Title: ZEAMMB73_Zm00001d038865 60S ribosomal protein L28-1, Zea mays

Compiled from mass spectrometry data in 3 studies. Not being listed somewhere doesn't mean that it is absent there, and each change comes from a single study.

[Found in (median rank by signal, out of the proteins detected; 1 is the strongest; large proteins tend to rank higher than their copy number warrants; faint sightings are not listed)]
* leaf; #530 of 1700 (1 study)
* root; #930 of 3700 (2 studies, 590 to 1300)

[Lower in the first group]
* leaves of drought-sensitive popcorn inbred line L61 (Zea mays var. everta) | water stress vs well-watered | 2.6× (n=3)